Whole-cell proteome of a cultured human cell line used as a proteomics reference material (data-dependent acquisition) [1-262 of 4726]

These human cells were grown as a candidate standard reference material for checking how accurate and reproducible proteomics workflows are. Cells from successive culture generations were harvested and lysed in SDS, and the proteins were digested with trypsin on filters. The peptides were measured by label-free data-dependent mass spectrometry and quantified with MaxQuant, so the ranking reflects the overall protein content of whole cells.

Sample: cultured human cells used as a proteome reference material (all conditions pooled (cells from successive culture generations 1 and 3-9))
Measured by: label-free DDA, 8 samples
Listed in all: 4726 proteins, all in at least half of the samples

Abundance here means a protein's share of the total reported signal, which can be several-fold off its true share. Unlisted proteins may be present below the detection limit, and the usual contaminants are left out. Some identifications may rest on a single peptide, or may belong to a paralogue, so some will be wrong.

gene name	accession	protein	amount (%)
H4C1	P62805	Histone H4	3.7
ACTG1	P63261	Actin, cytoplasmic 2	2.7
H2AC14/H2AC12/H2AC18/…	Q99878	Histone H2A type 1-J	2.1
H2BC14/H2BC15/H2BC9/…	Q99879	Histone H2B type 1-M	1.9
KRT8	P05787	Keratin, type II cytoskeletal 8	1.4
GAPDH	P04406	Glyceraldehyde-3-phosphate dehydrogenase	1.3
AKR1B10	O60218	Aldo-keto reductase family 1 member B10	1.2
RPS27A	P62979	Ubiquitin-ribosomal protein eS31 fusion protein	1.2
S100A6	P06703	Protein S100-A6	1.1
TXN	P10599	Thioredoxin	1.1
ANXA2/ANXA2P2	P07355	Annexin A2	1.1
S100A4	P26447	Protein S100-A4	0.98
ENO1	P06733	Alpha-enolase	0.88
PKM	P14618	Pyruvate kinase PKM	0.87
EEF1A1/EEF1A1P5	P68104	Elongation factor 1-alpha 1	0.82
YWHAZ	P63104	14-3-3 protein zeta/delta	0.82
H3-7	Q5TEC6	Histone H3-7	0.8
TUBA1B	P68363	Tubulin alpha-1B chain	0.72
CFL1	P23528	Cofilin-1	0.71
PPIA	P62937	Peptidyl-prolyl cis-trans isomerase A	0.7
KRT18	P05783	Keratin, type I cytoskeletal 18	0.68
S100A11	P31949	Protein S100-A11	0.66
PFN1	P07737	Profilin-1	0.63
HSP90AB1	P08238	Heat shock protein HSP 90-beta	0.59
ALDOA	P04075	Fructose-bisphosphate aldolase A	0.57
PTMA	P06454	Prothymosin alpha	0.54
PGK1	P00558	Phosphoglycerate kinase 1	0.52
NPM1	P06748	Nucleophosmin	0.51
KRT20	P35900	Keratin, type I cytoskeletal 20	0.51
LDHB	P07195	L-lactate dehydrogenase B chain	0.51
ALDH1A1	P00352	Aldehyde dehydrogenase 1A1	0.49
RPLP2	P05387	Large ribosomal subunit protein P2	0.48
YWHAE	P62258	14-3-3 protein epsilon	0.48
TKT	P29401	Transketolase	0.47
HSPD1	P10809	60 kDa heat shock protein, mitochondrial	0.45
PRDX1	Q06830	Peroxiredoxin-1	0.44
TPI1	P60174	Triosephosphate isomerase	0.44
LMNA	P02545	Prelamin-A/C	0.43
S100P	P25815	Protein S100-P	0.41
G6PD	P11413	Glucose-6-phosphate 1-dehydrogenase	0.4
HSPB1	P04792	Heat shock protein beta-1	0.4
H1-2	P16403	Histone H1.2	0.4
HSPA8	P11142	Heat shock cognate 71 kDa protein	0.39
HSPE1	P61604	10 kDa heat shock protein, mitochondrial	0.38
SLC25A5	P05141	ADP/ATP translocase 2	0.38
NME2	P22392	Nucleoside diphosphate kinase B	0.37
HNRNPA2B1	P22626	Heterogeneous nuclear ribonucleoproteins A2/B1	0.37
TALDO1	P37837	Transaldolase	0.36
TUBB4B	P68371	Tubulin beta-4B chain	0.35
TRMT112	Q9UI30	Multifunctional methyltransferase subunit TRM112-like protein	0.34
NAMPT	P43490	Nicotinamide phosphoribosyltransferase	0.34
PTGR1	Q14914	Prostaglandin reductase 1	0.34
CALM3/CALM2/CALM1	P0DP25	Calmodulin-3	0.31
TPM4	P67936	Tropomyosin alpha-4 chain	0.3
ANXA1	P04083	Annexin A1	0.3
RPS28	P62857	Small ribosomal subunit protein eS28	0.3
P4HB	P07237	Protein disulfide-isomerase	0.29
CES1	P23141	Liver carboxylesterase 1	0.28
UGDH	O60701	UDP-glucose 6-dehydrogenase	0.27
RAN	P62826	GTP-binding nuclear protein Ran	0.27
HSPA5	P11021	Endoplasmic reticulum chaperone BiP	0.26
LDHA	P00338	L-lactate dehydrogenase A chain	0.26
AKR1C1	Q04828	Aldo-keto reductase family 1 member C1	0.25
RPS14	P62263	Small ribosomal subunit protein uS11	0.24
ARHGDIA	P52565	Rho GDP-dissociation inhibitor 1	0.24
HNRNPK	P61978	Heterogeneous nuclear ribonucleoprotein K	0.24
AGR2	O95994	Anterior gradient protein 2 homolog	0.24
RPLP1	P05386	Large ribosomal subunit protein P1	0.23
S100A10	P60903	Protein S100-A10	0.23
RPL13	P26373	Large ribosomal subunit protein eL13	0.23
KRT19	P08727	Keratin, type I cytoskeletal 19	0.23
HSPA1B/HSPA1A	P0DMV9	Heat shock 70 kDa protein 1B	0.23
RPL18	Q07020	Large ribosomal subunit protein eL18	0.23
RPL35	P42766	Large ribosomal subunit protein uL29	0.22
RPLP0/RPLP0P6	P05388	Large ribosomal subunit protein uL10	0.22
MGST1	P10620	Microsomal glutathione S-transferase 1	0.22
PGD	P52209	6-phosphogluconate dehydrogenase, decarboxylating	0.22
CAV1	Q03135	Caveolin-1	0.21
SUMO2/SUMO4	P61956	Small ubiquitin-related modifier 2	0.21
CALR	P27797	Calreticulin	0.21
HNRNPA1/HNRNPA1L2/HNRNPA1L3	P09651	Heterogeneous nuclear ribonucleoprotein A1	0.2
HMGB1/HMGB1P1	P09429	High mobility group protein B1	0.2
RPL36	Q9Y3U8	Large ribosomal subunit protein eL36	0.2
RPS17	P08708	Small ribosomal subunit protein eS17	0.2
SET	Q01105	Protein SET	0.2
TAGLN2	P37802	Transgelin-2	0.2
EIF4A1	P60842	Eukaryotic initiation factor 4A-I	0.19
RPS18	P62269	Small ribosomal subunit protein uS13	0.19
CAPG	P40121	Macrophage-capping protein	0.19
RPS19	P39019	Small ribosomal subunit protein eS19	0.18
RPL7A	P62424	Large ribosomal subunit protein eL8	0.18
CLIC1	O00299	Chloride intracellular channel protein 1	0.18
YWHAB	P31946	14-3-3 protein beta/alpha	0.18
RPS6	P62753	Small ribosomal subunit protein eS6	0.18
RPL23A	P62750	Large ribosomal subunit protein uL23	0.17
EIF5A/EIF5AL1	P63241	Eukaryotic translation initiation factor 5A-1	0.17
ACTA1/ACTC1/ACTG2/…	P68133	Actin, alpha skeletal muscle	0.17
RPL22	P35268	Large ribosomal subunit protein eL22	0.17
HNRNPC	P07910	Heterogeneous nuclear ribonucleoproteins C1/C2	0.17
MSN	P26038	Moesin	0.17
PRDX6	P30041	Peroxiredoxin-6	0.17
YWHAG	P61981	14-3-3 protein gamma	0.16
RPS27	P42677	Small ribosomal subunit protein eS27	0.16
PPIB	P23284	Peptidyl-prolyl cis-trans isomerase B	0.16
HSP90AA1	P07900	Heat shock protein HSP 90-alpha	0.16
LGALS1	P09382	Galectin-1	0.16
RPL8	P62917	Large ribosomal subunit protein uL2	0.16
MDH2	P40926	Malate dehydrogenase, mitochondrial	0.16
RPSA	P08865	Small ribosomal subunit protein uS2	0.16
PDIA3	P30101	Protein disulfide-isomerase A3	0.16
ANXA5	P08758	Annexin A5	0.16
EEF1D	P29692	Elongation factor 1-delta	0.16
RPL4	P36578	Large ribosomal subunit protein uL4	0.16
EEF2	P13639	Elongation factor 2	0.16
HNRNPH1	P31943	Heterogeneous nuclear ribonucleoprotein H	0.16
RPL6	Q02878	Large ribosomal subunit protein eL6	0.16
HSP90B1	P14625	Endoplasmin	0.15
DBI	P07108	Acyl-CoA-binding protein	0.15
RPS9	P46781	Small ribosomal subunit protein uS4	0.15
RPS21	P63220	Small ribosomal subunit protein eS21	0.15
RPL23	P62829	Large ribosomal subunit protein uL14	0.15
RPL30	P62888	Large ribosomal subunit protein eL30	0.15
RPS20	P60866	Small ribosomal subunit protein uS10	0.15
RPL5	P46777	Large ribosomal subunit protein uL18	0.15
BCAP31	P51572	B-cell receptor-associated protein 31	0.15
RPS3A	P61247	Small ribosomal subunit protein eS1	0.15
RPL27	P61353	Large ribosomal subunit protein eL27	0.15
PTGES3	Q15185	Prostaglandin E synthase 3	0.15
PEBP1	P30086	Phosphatidylethanolamine-binding protein 1	0.14
RPL12	P30050	Large ribosomal subunit protein uL11	0.14
RPL19	P84098	Large ribosomal subunit protein eL19	0.14
FLNA	P21333	Filamin-A	0.14
CTSD	P07339	Cathepsin D	0.14
RPL7	P18124	Large ribosomal subunit protein uL30	0.14
RPS3	P23396	Small ribosomal subunit protein uS3	0.14
HDGF	P51858	Hepatoma-derived growth factor	0.14
EEF1B2	P24534	Elongation factor 1-beta	0.14
ACTN4	O43707	Alpha-actinin-4	0.14
RPL9	P32969	Large ribosomal subunit protein uL6	0.14
RAB7A	P51149	Ras-related protein Rab-7a	0.14
RPL26	P61254	Large ribosomal subunit protein uL24	0.14
RPL35A	P18077	Large ribosomal subunit protein eL33	0.14
ANXA4	P09525	Annexin A4	0.14
VDAC1	P21796	Non-selective voltage-gated ion channel VDAC1	0.14
NCL	P19338	Nucleolin	0.14
MYL6	P60660	Myosin light polypeptide 6	0.13
NAP1L1	P55209	Nucleosome assembly protein 1-like 1	0.13
CSTB	P04080	Cystatin-B	0.13
YBX1	P67809	Y-box-binding protein 1	0.13
RPS26/RPS26P11	P62854	Small ribosomal subunit protein eS26	0.13
RPS12	P25398	Small ribosomal subunit protein eS12	0.13
RPS8	P62241	Small ribosomal subunit protein eS8	0.13
RPL15	P61313	Large ribosomal subunit protein eL15	0.13
TES	Q9UGI8	Testin	0.13
HMGB2	P26583	High mobility group protein B2	0.13
HSPA9	P38646	Stress-70 protein, mitochondrial	0.13
H1-5	P16401	Histone H1.5	0.13
RPL10/RPL10L	P27635	Large ribosomal subunit protein uL16	0.13
ASPH	Q12797	Aspartyl/asparaginyl beta-hydroxylase	0.13
EEF1G	P26641	Elongation factor 1-gamma	0.13
HMGN2	P05204	Non-histone chromosomal protein HMG-17	0.13
CAV2	P51636	Caveolin-2	0.13
GPI	P06744	Glucose-6-phosphate isomerase	0.13
RPL28	P46779	Large ribosomal subunit protein eL28	0.12
AKR1B1	P15121	Aldo-keto reductase family 1 member B1	0.12
CBR1	P16152	Carbonyl reductase [NADPH] 1	0.12
RPS4X	P62701	Small ribosomal subunit protein eS4, X isoform	0.12
RPS25	P62851	Small ribosomal subunit protein eS25	0.12
PHB1	P35232	Prohibitin 1	0.12
VCP	P55072	Transitional endoplasmic reticulum ATPase	0.12
STIP1	P31948	Stress-induced-phosphoprotein 1	0.12
PGAM1	P18669	Phosphoglycerate mutase 1	0.11
RPL31	P62899	Large ribosomal subunit protein eL31	0.11
SOD1	P00441	Superoxide dismutase [Cu-Zn]	0.11
PA2G4	Q9UQ80	Proliferation-associated protein 2G4	0.11
PARK7	Q99497	Parkinson disease protein 7	0.11
RPS11	P62280	Small ribosomal subunit protein uS17	0.11
MYH9	P35579	Myosin-9	0.11
HNRNPU	Q00839	Heterogeneous nuclear ribonucleoprotein U	0.11
ANP32A	P39687	Acidic leucine-rich nuclear phosphoprotein 32 family member A	0.11
RPL13A	P40429	Large ribosomal subunit protein uL13	0.11
CD63	P08962	CD63 antigen	0.11
ARF4	P18085	ADP-ribosylation factor 4	0.11
RPL21	P46778	Large ribosomal subunit protein eL21	0.11
RPL18A	Q02543	Large ribosomal subunit protein eL20	0.11
RPS23	P62266	Small ribosomal subunit protein uS12	0.11
RPS10/RPS10P5	P46783	Small ribosomal subunit protein eS10	0.11
CANX	P27824	Calnexin	0.11
UCHL1	P09936	Ubiquitin carboxyl-terminal hydrolase isozyme L1	0.11
ALDH2	P05091	Aldehyde dehydrogenase, mitochondrial	0.11
ACTB	P60709	Actin, cytoplasmic 1	0.11
RPL3	P39023	Large ribosomal subunit protein uL3	0.11
RPL27A	P46776	Large ribosomal subunit protein uL15	0.11
RPL10A	P62906	Large ribosomal subunit protein uL1	0.11
FKBP1A	P62942	Peptidyl-prolyl cis-trans isomerase FKBP1A	0.11
RPS13	P62277	Small ribosomal subunit protein uS15	0.11
ALDH3A1	P30838	Aldehyde dehydrogenase, dimeric NADP-preferring	0.11
RPS5	P46782	Small ribosomal subunit protein uS7	0.11
SNRPD2	P62316	Small nuclear ribonucleoprotein Sm D2	0.1
YWHAQ	P27348	14-3-3 protein theta	0.1
VAPA	Q9P0L0	Vesicle-associated membrane protein-associated protein A	0.1
EZR	P15311	Ezrin	0.1
RPS16	P62249	Small ribosomal subunit protein uS9	0.1
HMGA1	P17096	High mobility group protein HMG-I/HMG-Y	0.1
SLC25A3	Q00325	Solute carrier family 25 member 3	0.1
AHCY	P23526	Adenosylhomocysteinase	0.1
HNRNPL	P14866	Heterogeneous nuclear ribonucleoprotein L	0.1
PCBP1	Q15365	Poly(rC)-binding protein 1	0.099
CLTA	P09496	Clathrin light chain A	0.099
SH3BGRL3	Q9H299	SH3 domain-binding glutamic acid-rich-like protein 3	0.099
SUB1	P53999	Activated RNA polymerase II transcriptional coactivator p15	0.099
SFN	P31947	14-3-3 protein sigma	0.098
RPS2	P15880	Small ribosomal subunit protein uS5	0.097
JPT1	Q9UK76	Jupiter microtubule associated homolog 1	0.097
NME1	P15531	Nucleoside diphosphate kinase A	0.097
MIF	P14174	Macrophage migration inhibitory factor	0.096
NONO	Q15233	Non-POU domain-containing octamer-binding protein	0.095
LASP1	Q14847	LIM and SH3 domain protein 1	0.094
BANF1	O75531	Barrier-to-autointegration factor	0.094
TUBB	P07437	Tubulin beta chain	0.094
TXNRD1	Q16881	Thioredoxin reductase 1, cytoplasmic	0.093
RPL14	P50914	Large ribosomal subunit protein eL14	0.092
GSTP1	P09211	Glutathione S-transferase P	0.092
HNRNPA3	P51991	Heterogeneous nuclear ribonucleoprotein A3	0.091
C1QBP	Q07021	Complement component 1 Q subcomponent-binding protein, mitochondrial	0.091
ATP5F1B	P06576	ATP synthase F(1) complex subunit beta, mitochondrial	0.09
RPL29	P47914	Large ribosomal subunit protein eL29	0.09
RACK1	P63244	Small ribosomal subunit protein RACK1	0.089
ARF1/ARF3	P84077	ADP-ribosylation factor 1	0.089
PTBP1	P26599	Polypyrimidine tract-binding protein 1	0.088
HNRNPD	Q14103	Heterogeneous nuclear ribonucleoprotein D0	0.088
SRSF2	Q01130	Serine/arginine-rich splicing factor 2	0.088
ATP5F1A	P25705	ATP synthase F(1) complex subunit alpha, mitochondrial	0.088
H2AC21	Q8IUE6	Histone H2A type 2-B	0.087
RAB1A	P62820	Ras-related protein Rab-1A	0.087
CYB5B	O43169	Cytochrome b5 type B	0.087
RPL32	P62910	Large ribosomal subunit protein eL32	0.087
MYL12A/MYL12B/MYL9	P19105	Myosin regulatory light chain 12A	0.086
RHOA	P61586	Transforming protein RhoA	0.086
TPT1	P13693	Translationally-controlled tumor protein	0.086
EPHX1	P07099	Epoxide hydrolase 1	0.086
HNRNPM	P52272	Heterogeneous nuclear ribonucleoprotein M	0.085
LGALS4	P56470	Galectin-4	0.085
HNRNPA0	Q13151	Heterogeneous nuclear ribonucleoprotein A0	0.084
GCLM	P48507	Glutamate--cysteine ligase regulatory subunit	0.084
RPL37A	P61513	Large ribosomal subunit protein eL43	0.084
TUFM	P49411	Elongation factor Tu, mitochondrial	0.082
SQSTM1	Q13501	Sequestosome-1	0.082
RPS7	P62081	Small ribosomal subunit protein eS7	0.081
H2BC21/H2BC3/H2BC17/…	Q16778	Histone H2B type 2-E	0.081
RPL36A	P83881	Large ribosomal subunit protein eL42	0.081
SDCBP	O00560	Syntenin-1	0.081
IDH1	O75874	Isocitrate dehydrogenase [NADP] cytoplasmic	0.081
VDAC2	P45880	Non-selective voltage-gated ion channel VDAC2	0.08
SSBP1	Q04837	Single-stranded DNA-binding protein, mitochondrial	0.08
GSR	P00390	Glutathione reductase, mitochondrial	0.08
RPL24	P83731	Large ribosomal subunit protein eL24	0.079
VAT1	Q99536	Synaptic vesicle membrane protein VAT-1 homolog	0.079
BLVRB	P30043	Flavin reductase (NADPH)	0.079
RPL11	P62913	Large ribosomal subunit protein uL5	0.078
TPM3	P06753	Tropomyosin alpha-3 chain	0.078
ELOC	Q15369	Elongin-C	0.078

The most abundant proteins are core histones, cytoplasmic actin, glycolytic enzymes such as GAPDH, enolase and pyruvate kinase, and chaperones, as expected for a proliferating cultured line. Keratins 8, 18 and 20, together with S100P, show that the cells are epithelial. Aldo-keto reductase AKR1B10 and aldehyde dehydrogenase ALDH1A1 also rank near the top.